Title: 5576914, Uncharacterized protein, Aedes aegypti

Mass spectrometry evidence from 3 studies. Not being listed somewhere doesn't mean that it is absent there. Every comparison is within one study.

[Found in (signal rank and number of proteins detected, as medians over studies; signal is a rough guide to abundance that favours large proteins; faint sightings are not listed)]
- Aag-2 cells  no. 300 of 1400 (1 study)
- Aag-2 cells (Aedes aegypti with Chikungunya virus)  no. 410 of 1300 (1 study)
- testis (Aedes aegypti with Wolbachia pipientis)  no. 940 of 2400 (1 study)
- midgut  no. 1300 of 2900 (1 study)

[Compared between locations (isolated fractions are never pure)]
- Aedes aegypti | early embryo vs testis | quantified only in testis (n=3)